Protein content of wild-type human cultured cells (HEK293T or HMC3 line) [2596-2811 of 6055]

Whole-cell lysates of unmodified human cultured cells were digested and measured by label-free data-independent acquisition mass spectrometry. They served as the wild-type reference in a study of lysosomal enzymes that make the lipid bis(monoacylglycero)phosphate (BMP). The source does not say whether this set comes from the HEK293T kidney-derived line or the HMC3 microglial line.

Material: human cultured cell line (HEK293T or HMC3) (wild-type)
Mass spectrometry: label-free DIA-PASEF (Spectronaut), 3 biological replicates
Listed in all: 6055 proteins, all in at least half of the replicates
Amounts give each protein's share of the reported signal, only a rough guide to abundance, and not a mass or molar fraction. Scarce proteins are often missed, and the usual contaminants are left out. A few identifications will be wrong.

Zinc finger C3HC-type protein 1 (ZC3HC1): 47 ppm; MAP7 domain-containing protein 1 (MAP7D1): 47 ppm; cDNA FLJ57046, highly similar to Lysosomal alpha-glucosidase (B7Z5V6): 47 ppm; Glutamine amidotransferase-like class 1 domain-containing protein 1 (GATD1): 47 ppm; Liprin-alpha-1 (PPFIA1): 47 ppm; Protein Churchill (CHURC1): 47 ppm; Adaptin ear-binding coat-associated protein 2 (NECAP2): 47 ppm; Eukaryotic translation initiation factor 4 gamma 3 (EIF4G3): 47 ppm; Pyrroline-5-carboxylate reductase 3 (PYCR3): 47 ppm; Thyroid receptor-interacting protein 6 (TRIP6): 47 ppm; Cyclin-dependent kinase 9 (CDK9): 47 ppm; LINE-1 retrotransposable element ORF1 protein (L1RE1): 47 ppm; non-specific serine/threonine protein kinase (MARK2): 47 ppm; Flotillin-1 (FLOT1): 47 ppm; SH3 domain-binding glutamic acid-rich-like protein 3 (SH3BGRL3): 47 ppm; mRNA cap guanine-N(7) methyltransferase (RNMT): 47 ppm; Putative phospholipase B-like 2 (PLBD2): 47 ppm; Prolyl 3-hydroxylase OGFOD1 (OGFOD1): 47 ppm; Mitogen-activated protein kinase kinase kinase kinase 4 (MAP4K4): 47 ppm; Diphosphomevalonate decarboxylase (MVD): 46 ppm; U8 snoRNA-decapping enzyme (NUDT16): 46 ppm.
Decapping and exoribonuclease protein (DXO): 46 ppm; Protein Hook homolog 1 (HOOK1): 46 ppm; Elongator complex protein 2 (ELP2): 46 ppm; DNA/RNA-binding protein KIN17 (KIN): 46 ppm; Polynucleotide 5'-hydroxyl-kinase NOL9 (NOL9): 46 ppm; Transcriptional repressor protein YY1 (YY1): 46 ppm; FAST kinase domain-containing protein 2, mitochondrial (FASTKD2): 46 ppm; Thiamine-triphosphatase (THTPA): 46 ppm; WD repeat-containing protein 5 (WDR5): 46 ppm; Arf-GAP domain and FG repeat-containing protein 1 (AGFG1): 46 ppm; Palladin (PALLD): 46 ppm; General transcription factor IIE subunit 1 (GTF2E1): 46 ppm; Translation machinery-associated protein 7 (TMA7): 46 ppm; Mitochondrial import receptor subunit TOM5 homolog (TOMM5): 46 ppm; E3 ubiquitin-protein ligase RNF126 (RNF126): 46 ppm; THUMP domain-containing protein 1 (THUMPD1): 46 ppm; Hepatocyte growth factor-regulated tyrosine kinase substrate (HGS): 46 ppm; Rho-associated protein kinase 2 (ROCK2): 46 ppm; Origin recognition complex subunit 3 (ORC3): 46 ppm; Actin-histidine N-methyltransferase (SETD3): 46 ppm; RAB11 binding and LisH domain, coiled-coil and HEAT repeat containing (RELCH): 46 ppm.
Copper chaperone for superoxide dismutase (CCS): 46 ppm; Palmitoyl-protein thioesterase 1 (PPT1): 46 ppm; Large ribosomal subunit protein mL54 (MRPL54): 46 ppm; Small ribosomal subunit protein uS14m (MRPS14): 46 ppm; Suppressor of SWI4 1 homolog (PPAN): 46 ppm; NADH dehydrogenase [ubiquinone] 1 beta subcomplex subunit 5, mitochondrial (NDUFB5): 46 ppm; U3 small nucleolar ribonucleoprotein protein MPP10 (MPHOSPH10): 46 ppm; Histone chaperone ASF1B (ASF1B): 46 ppm; STE20-like serine/threonine-protein kinase (SLK): 46 ppm; E3 ubiquitin-protein ligase CBL (CBL): 46 ppm; Signal transducing adapter molecule 1 (STAM): 46 ppm; Protein SCO2 homolog, mitochondrial (SCO2): 46 ppm; Unconventional myosin-Id (MYO1D): 46 ppm; PH-interacting protein (PHIP): 46 ppm; Splicing regulator SDE2 (SDE2): 46 ppm; cDNA FLJ52148, highly similar to Apoptosis inhibitor 5 (B4DDR3): 46 ppm; Transmembrane protein 205 (TMEM205): 46 ppm; WW domain-binding protein 2 (WBP2): 46 ppm; Armadillo repeat-containing protein 8 (ARMC8): 46 ppm; Reticulophagy regulator 3 (RETREG3): 46 ppm; HCLS1-associated protein X-1 (HAX1): 46 ppm.
Rap1 GTPase-GDP dissociation stimulator 1 (RAP1GDS1): 46 ppm; Dimethyladenosine transferase 1, mitochondrial (TFB1M): 45 ppm; Mitochondrial intermediate peptidase (MIPEP): 45 ppm; WASH complex subunit 2A (WASHC2A): 45 ppm; LanC-like protein 2 (LANCL2): 45 ppm; Protein LLP homolog (LLPH): 45 ppm; 2-hydroxyacyl-CoA lyase 2 (ILVBL): 45 ppm; Muskelin (MKLN1): 45 ppm; RNA-binding protein 6 (RBM6): 45 ppm; DNA-directed RNA polymerase III subunit RPC3 (POLR3C): 45 ppm; HLA class I histocompatibility antigen, C alpha chain (HLA-C): 45 ppm; Oxysterol-binding protein-related protein 11 (OSBPL11): 45 ppm; Epidermal growth factor receptor substrate 15 (EPS15): 45 ppm; Chromosome 6 open reading frame 11 (C6orf11): 45 ppm; Serine/threonine-protein kinase N1 (PKN1): 45 ppm; Small ribosomal subunit protein uS14 (RPS29): 45 ppm; La-related protein 7 (LARP7): 45 ppm; rRNA-processing protein FCF1 homolog (FCF1): 45 ppm; Transcription elongation factor A protein-like 4 (TCEAL4): 45 ppm; Signal transducer and activator of transcription 3 (STAT3): 45 ppm; ESF1 homolog (ESF1): 45 ppm.
ATPase family gene 2 protein homolog A (AFG2A): 45 ppm; Histone lysine demethylase PHF8 (PHF8): 45 ppm; Ribonuclease P protein subunit p40 (RPP40): 45 ppm; Cell division cycle protein 20 homolog (CDC20): 45 ppm; Large ribosomal subunit protein uL29m (MRPL47): 45 ppm; Dynamin-like GTPase OPA1, mitochondrial (OPA1): 45 ppm; Helicase-like transcription factor (HLTF): 45 ppm; Microtubule-actin cross-linking factor 1, isoforms 1/2/3/4/5 (MACF1): 45 ppm; Syntaxin-binding protein 3 (STXBP3): 45 ppm; Microtubule nucleation factor SSNA1 (SSNA1): 45 ppm; Nuclear transcription factor Y subunit gamma (NFYC): 45 ppm; tRNA (guanine-N(7)-)-methyltransferase non-catalytic subunit WDR4 (WDR4): 45 ppm; Serine/threonine-protein phosphatase 1 regulatory subunit 10 (PPP1R10): 45 ppm; DNA-directed RNA polymerase, mitochondrial (POLRMT): 45 ppm; Regulator of microtubule dynamics protein 1 (RMDN1): 45 ppm; ADP-ribosylation factor GTPase-activating protein 2 (ARFGAP2): 44 ppm; Calcium-binding protein 39 (CAB39): 44 ppm; Nuclear cap-binding protein subunit 3 (NCBP3): 44 ppm; Nucleus accumbens-associated protein 1 (NACC1): 44 ppm; ER membrane protein complex subunit 5 (MMGT1): 44 ppm; E3 ubiquitin-protein ligase TRIM33 (TRIM33): 44 ppm.
Carnitine O-palmitoyltransferase 2, mitochondrial (CPT2): 44 ppm; Phosphatidylinositol 5-phosphate 4-kinase type-2 gamma (PIP4K2C): 44 ppm; Surfeit locus protein 4 (SURF4): 44 ppm; Exocyst complex component 2 (EXOC2): 44 ppm; Oxidized purine nucleoside triphosphate hydrolase (NUDT1): 44 ppm; Myosin phosphatase Rho interacting protein (MPRIP): 44 ppm; Phosphatidylinositol 3-kinase catalytic subunit type 3 (PIK3C3): 44 ppm; Telomerase Cajal body protein 1 (WRAP53): 44 ppm; Cullin-5 (CUL5): 44 ppm; Ribonuclease P protein subunit p38 (RPP38): 44 ppm; Glycolipid transfer protein (GLTP): 44 ppm; HCLS1-binding protein 3 (HS1BP3): 44 ppm; Guanine nucleotide exchange factor MSS4 (RABIF): 44 ppm; Protein MAK16 homolog (MAK16): 44 ppm; DNA ligase 1 (LIG1): 44 ppm; DNA-directed RNA polymerase III subunit RPC6 (POLR3F): 44 ppm; E3 SUMO-protein ligase PIAS1 (PIAS1): 44 ppm; Receptor-type tyrosine-protein phosphatase F (PTPRF): 44 ppm; ADP-ribosylation factor-like protein 2-binding protein (ARL2BP): 44 ppm; Atypical kinase COQ8A, mitochondrial (COQ8A): 44 ppm; DnaJ homolog subfamily C member 10 (DNAJC10): 44 ppm.
NADH dehydrogenase [ubiquinone] iron-sulfur protein 4, mitochondrial (NDUFS4): 44 ppm; PTGFRN protein (PTGFRN): 44 ppm; Pericentrin (PCNT): 44 ppm; Replication factor C subunit 1 (RFC1): 44 ppm; Ataxin-2 (ATXN2): 44 ppm; MAGUK p55 subfamily member 2 (MPP2): 44 ppm; Cadherin-2 (CDH2): 44 ppm; tRNA N(3)-cytidine methyltransferase METTL2B (METTL2B): 44 ppm; Xaa-Pro aminopeptidase 3 (XPNPEP3): 44 ppm; Golgi phosphoprotein 3 (GOLPH3): 44 ppm; Mitochondrial intermembrane space import and assembly protein 40 (CHCHD4): 44 ppm; Glutathione peroxidase (B4DPY0): 44 ppm; Sentrin-specific protease 3 (SENP3): 44 ppm; Mothers against decapentaplegic homolog 2 (SMAD2): 44 ppm; cDNA FLJ61538, highly similar to Switch-associated protein 70 (B4E245): 43 ppm; DDB1- and CUL4-associated factor 7 (DCAF7): 43 ppm; Kinesin-like protein KIF22 (KIF22): 43 ppm; Interferon regulatory factor 2-binding protein 1 (IRF2BP1): 43 ppm; Ras-related protein Ral-A (RALA): 43 ppm; Cytotoxic granule associated RNA binding protein TIA1 (TIA1): 43 ppm; Large ribosomal subunit protein uL18m (MRPL18): 43 ppm.
Ubiquitin-conjugating enzyme E2 R1 (CDC34): 43 ppm; Scaffold protein ILK (ILK): 43 ppm; CD2-associated protein (CD2AP): 43 ppm; Pre-mRNA-splicing factor ISY1 homolog (ISY1): 43 ppm; 28S rRNA (cytosine-C(5))-methyltransferase (NSUN5): 43 ppm; Polyadenylate-binding protein-interacting protein 2 (PAIP2): 43 ppm; RNA 3'-terminal phosphate cyclase (RTCA): 43 ppm; Opioid growth factor receptor (OGFR): 43 ppm; Mitochondrial import inner membrane translocase subunit Tim17-B (TIMM17B): 43 ppm; Protein HEXIM1 (HEXIM1): 43 ppm; Kanadaptin (SLC4A1AP): 43 ppm; RNA-binding motif, single-stranded-interacting protein 2 (RBMS2): 43 ppm; HLA class I histocompatibility antigen, A alpha chain (HLA-A): 43 ppm; COMMD3-BMI1 readthrough (COMMD3-BMI1): 43 ppm; Nibrin (NBN): 43 ppm; Nucleosome-remodeling factor subunit BPTF (BPTF): 43 ppm; Distal membrane-arm assembly complex protein 1 (DMAC1): 43 ppm; Small ribosomal subunit protein bS6m (MRPS6): 43 ppm; Lariat debranching enzyme (DBR1): 43 ppm; Serine protease HTRA2, mitochondrial (HTRA2): 43 ppm; Ras-related protein Rab-35 (RAB35): 43 ppm.
Splicing factor ESS-2 homolog (ESS2): 43 ppm; Very long chain fatty acid elongase 1 (ELOVL1): 43 ppm; Cytochrome b-c1 complex subunit 6, mitochondrial (UQCRH): 43 ppm; PRKC apoptosis WT1 regulator protein (PAWR): 43 ppm; Histone-lysine N-methyltransferase EHMT2 (EHMT2): 43 ppm; Protein MEMO1 (MEMO1): 43 ppm; Transcription initiation factor IIE subunit beta (GTF2E2): 42 ppm; Protein Spindly (SPDL1): 42 ppm; BCL-6 corepressor (BCOR): 42 ppm; Aspartyl aminopeptidase (DNPEP): 42 ppm; Selenocysteine-specific elongation factor (EEFSEC): 42 ppm; U3 small nucleolar RNA-associated protein 6 homolog (UTP6): 42 ppm; Mitochondrial 10-formyltetrahydrofolate dehydrogenase (ALDH1L2): 42 ppm; 2-(3-amino-3-carboxypropyl)histidine synthase subunit 2 (DPH2): 42 ppm; Arpin (ARPIN): 42 ppm; E3 ubiquitin-protein ligase makorin-2 (MKRN2): 42 ppm; Neurabin-2 (PPP1R9B): 42 ppm; CD99 antigen (CD99): 42 ppm; Chromatin accessibility complex protein 1 (CHRAC1): 42 ppm; Transmembrane protein 126A (TMEM126A): 42 ppm; Vacuolar-sorting protein SNF8 (SNF8): 42 ppm.
Protein FAM114A2 (FAM114A2): 42 ppm; Ribosome quality control complex subunit TCF25 (TCF25): 42 ppm; Protein DPCD (DPCD): 42 ppm; SWI/SNF-related matrix-associated actin-dependent regulator of chromatin subfamily D member 1 (SMARCD1): 42 ppm; RNA-binding protein 15 (RBM15): 42 ppm; Protein phosphatase methylesterase 1 (PPME1): 42 ppm; ATP-dependent RNA helicase DDX55 (DDX55): 42 ppm; RING-type E3 ubiquitin transferase (RAD18): 42 ppm; Methyl-CpG-binding protein 2 (MECP2): 42 ppm; SWI/SNF complex subunit SMARCC2 (SMARCC2): 42 ppm; Protein virilizer homolog (VIRMA): 42 ppm; Uncharacterized protein C11orf98 (C11orf98): 42 ppm; MICAL-like protein 1 (MICALL1): 42 ppm; LPS responsive beige-like anchor protein (LRBA): 42 ppm; Tudor-interacting repair regulator protein (NUDT16L1): 42 ppm; Exopolyphosphatase PRUNE1 (PRUNE1): 42 ppm; Osteoclast-stimulating factor 1 (OSTF1): 42 ppm; 2-oxoglutarate and iron-dependent oxygenase JMJD4 (JMJD4): 42 ppm; SPRY domain-containing protein 4 (SPRYD4): 42 ppm; Epididymis secretory sperm binding protein (A0A384MDT7): 42 ppm; Dual E2 ubiquitin-conjugating enzyme/E3 ubiquitin-protein ligase BIRC6 (BIRC6): 42 ppm.
Bifunctional lysine-specific demethylase and histidyl-hydroxylase (MDIG): 42 ppm; Protein timeless homolog (TIMELESS): 42 ppm; Golgin subfamily A member 2 (GOLGA2): 42 ppm; Tether containing UBX domain for GLUT4 (ASPSCR1): 41 ppm; Peptidyl-prolyl cis-trans isomerase G (PPIG): 41 ppm; Ribonucleoprotein PTB-binding 2 (RAVER2): 41 ppm.